## EIF4B Eukaryotic translation initiation factor 4B in Callithrix jacchus

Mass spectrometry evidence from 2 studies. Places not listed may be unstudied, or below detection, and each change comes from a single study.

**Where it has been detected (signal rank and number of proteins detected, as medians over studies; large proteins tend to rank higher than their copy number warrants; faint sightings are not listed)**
• testicular peritubular cells  no. 530 of 2200 (1 study)
• testis  no. 1000 of 2500 (1 study)

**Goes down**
• bleomycin (25 µg/ml, 24 h, analysed after 10 days) vs DMSO vehicle, in immortalized marmoset testicular peritubular cells (iMKTPC) in culture: 1.5-fold (n=4)